Title: SPCC1020.07, Putative uncharacterized hydrolase C1020.07 in Schizosaccharomyces pombe [O59760]

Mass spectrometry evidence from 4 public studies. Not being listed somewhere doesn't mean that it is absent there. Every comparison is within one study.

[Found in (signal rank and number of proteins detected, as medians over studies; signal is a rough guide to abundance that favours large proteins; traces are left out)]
• cultured cells  rank 1000 of 2400 (3 studies, 860 to 1200)

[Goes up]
• phosphate-free medium for 4 h vs before starvation [Schizosaccharomyces pombe whole-cell lysates]: 1.3x
• phosphate-free medium for 8 h vs before starvation [Schizosaccharomyces pombe whole-cell lysates]: 1.9x
• phosphate-free medium for 12 h vs before starvation [Schizosaccharomyces pombe whole-cell lysates]: 1.9x
• phosphate-free medium for 24 h vs before starvation [Schizosaccharomyces pombe whole-cell lysates]: 1.6x

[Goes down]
• thiamine (6 h, slp1 repression) vs 0 h [fission yeast p41-nmt1:slp1 cells grown in EMM]: 1.6x (n=4)